## Magnesium transporter protein 1 (MAGT1), Equus caballus

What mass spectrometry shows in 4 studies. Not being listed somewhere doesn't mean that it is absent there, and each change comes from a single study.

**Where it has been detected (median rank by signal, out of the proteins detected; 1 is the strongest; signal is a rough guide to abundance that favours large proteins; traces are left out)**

- deep digital flexor tendon; no. 1500 of 3900 (1 study)
- superficial digital flexor tendon; no. 1700 of 4600 (1 study)
- common digital extensor tendon; no. 2000 of 3800 (1 study)
- articular cartilage; no. 1900 of 3000 (1 study)
- myofibroblasts; no. 2200 of 3200 (1 study)
- left ventricle; no. 2800 of 4500 (1 study)
- right ventricle; no. 3000 of 4600 (1 study)